Drosophila melanogaster Putative SERF-like protein (CG17931) [Q9VEW2]

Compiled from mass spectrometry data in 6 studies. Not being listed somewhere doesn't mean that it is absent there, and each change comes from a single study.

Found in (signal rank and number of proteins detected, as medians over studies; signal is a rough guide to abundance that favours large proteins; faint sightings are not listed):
larva: #590 of 5000 (1 study)
prepupa: #1900 of 6900 (1 study)
testis: #3100 of 5700 (1 study)

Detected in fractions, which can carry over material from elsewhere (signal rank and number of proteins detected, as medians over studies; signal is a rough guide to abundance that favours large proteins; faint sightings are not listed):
L2-4 cells, chromatin: #270 of 3400 (1 study)
L2-4 cells, soluble nuclear extract: #320 of 3800 (1 study)
L2-4 cells, membranes: #1000 of 3900 (1 study)

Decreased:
dissected guts of adult male Drosophila melanogaster | P. entomophila infection (16 h) vs uninfected | 1.7× (n=5)
dissected guts of adult female Drosophila melanogaster | P. entomophila infection (16 h) vs uninfected | 1.9× (n=5)

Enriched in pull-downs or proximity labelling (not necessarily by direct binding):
anti-protein A pull-downs from cryo-milled Drosophila melanogaster embryos | NTAP-Ph pull-down vs mock pull-down | quantified only in NTAP-Ph (n=3)
nucleic acid affinity pull-downs from lysates of whole Drosophila melanogaster flies | double-stranded ISD vs single-stranded ISD DNA | quantified only in dsISD DNA (n=3)